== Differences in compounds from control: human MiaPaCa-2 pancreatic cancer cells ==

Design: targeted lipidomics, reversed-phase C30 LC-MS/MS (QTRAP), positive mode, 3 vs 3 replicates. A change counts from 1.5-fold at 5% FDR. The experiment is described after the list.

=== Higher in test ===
* TG 14:0_20:2_22:6 [6.8x, 3/3 agree, q=0.004]
* TG 16:0_20:2_22:6 [6.5x, 3/3 agree, q=0.002]
* TG 16:0_18:2_22:6 [6.4x, 3/3 agree, q=0.006]
* TG 15:0_18:1_22:6 [5.9x, 3/3 agree, q=0.002]
* TG 16:0_18:1_22:6 [5.9x, 3/3 agree, q=0.002]
* TG 16:0_18:0_22:6 [5.9x, 3/3 agree, q=0.006]
* TG 16:0_16:1_22:6 [5.7x, 3/3 agree, q=0.003]
* TG 16:0_18:1_20:4 [5.6x, 3/3 agree, q=0.006]
* TG 18:0_18:1_22:6 [5.3x, 3/3 agree, q=0.004]
* TG 18:1_18:1_22:6 [5.2x, 3/3 agree, q=0.002]
* TG 18:1_18:2_22:6 [5.1x, 3/3 agree, q=0.02]
* TG 18:0_18:2_22:6 [4.8x, 3/3 agree, q=0.02]
* TG 16:0_18:1_22:5 [4.7x, 3/3 agree, q=0.02]
* TG 18:0_18:2_20:4 [4.5x, 3/3 agree, q=0.008]
* TG 18:0_18:1_20:4 [4.3x, 3/3 agree, q=0.01]
* TG 18:1_20:2_20:4 [4.3x, 3/3 agree, q=0.008]
* TG 16:0_18:1_22:4 [3.8x, 3/3 agree, q=0.02]
* TG 16:0_16:0_20:4 [3.6x, 3/3 agree, q=0.03]
* TG 16:0_16:0_22:6 [3.3x, 3/3 agree, q=0.02]
* TG 18:1_20:0_22:6 [2.5x, 3/3 agree, q=0.02]
* TG 18:0_18:2_20:2 [2.4x, 3/3 agree, q=0.03]
* CAR 18:1 [1.8x, 3/3 agree, q=0.04]

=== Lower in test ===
* TG 12:0_16:0_16:1 [3.2x, 3/3 agree, q=0.03]
* TG 12:0_14:0_18:2 [2.8x, 3/3 agree, q=0.008]
* CAR 4:0 [2.6x, 3/3 agree, q=0.006]
* CAR 5:1 [2.4x, 3/3 agree, q=0.04]
* TG 16:0_16:1_16:1 [2.4x, 3/3 agree, q=0.02]
* CAR 3:0 [2.3x, 3/3 agree, q=0.03]
* TG 16:1_18:1_18:2 [2.3x, 3/3 agree, q=0.03]
* SPB 18:1;O2 [2.3x, 3/3 agree, q=0.02]
* TG 14:0_14:0_16:1 [2.3x, 3/3 agree, q=0.02]
* CAR 5:0;OH [2.2x, 3/3 agree, q=0.04]
* CAR 4:0;OH [2.1x, 3/3 agree, q=0.02]
* SPB 18:0;O2 [2.1x, 3/3 agree, q=0.01]
* TG 14:1_16:1_18:1 [2.1x, 3/3 agree, q=0.05]
* LPC O-14:1 [1.8x, 3/3 agree, q=0.02]

The comparison: mFOLFIRINOX for 24 h vs vehicle. MiaPaCa-2 is a human pancreatic ductal adenocarcinoma cell line. The cells were given the modified FOLFIRINOX combination or vehicle for 24 hours, and their lipids were then measured by targeted LC-MS/MS. The cocktail combines 5-fluorouracil (a thymidylate synthase inhibitor), SN-38 (the active metabolite of irinotecan, which inhibits DNA topoisomerase I) and oxaliplatin (a platinum DNA cross-linker). All three cause DNA damage and replication stress.

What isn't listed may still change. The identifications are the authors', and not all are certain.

Nearly all the lipids that rise are triacylglycerols carrying a polyunsaturated chain, mostly docosahexaenoic (22:6) or arachidonic (20:4) acid. This suggests that polyunsaturated fatty acids are being moved into lipid-droplet stores under chemotherapy stress. Triacylglycerols made only of chains of 18 carbons or fewer, mostly saturated or monounsaturated, go the other way, as do several short-chain acylcarnitines and free sphingoid bases.